## Trehalose feeding and metabolites of multidrug-resistant Mycobacterium tuberculosis

A multidrug-resistant Mycobacterium tuberculosis strain grown on agar-supported filters was given 20 mM trehalose or left untreated, and polar metabolites were measured by LC-MS. Trehalose is a glucose disaccharide that the bacterium can cleave to glucose, which then enters glycolysis and the pentose phosphate pathway. The study links this trehalose catabolism to drug tolerance.

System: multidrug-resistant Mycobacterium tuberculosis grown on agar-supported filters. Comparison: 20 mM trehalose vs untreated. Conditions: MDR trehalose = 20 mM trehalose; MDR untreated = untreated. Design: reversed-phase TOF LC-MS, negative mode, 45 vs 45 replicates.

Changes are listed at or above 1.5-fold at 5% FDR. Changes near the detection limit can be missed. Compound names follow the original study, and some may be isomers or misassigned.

Of 27 compounds compared, 1 was higher and none lower in “MDR trehalose” than in “MDR untreated”.

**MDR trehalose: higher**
metabolite	fold change	same direction in	q
Hexose phosphate	2.3×	42/45	3e-18

Hexose phosphates rose. These include glucose 6-phosphate, the first product when glucose from trehalose enters glycolysis, and this method cannot distinguish between the different hexose phosphate isomers.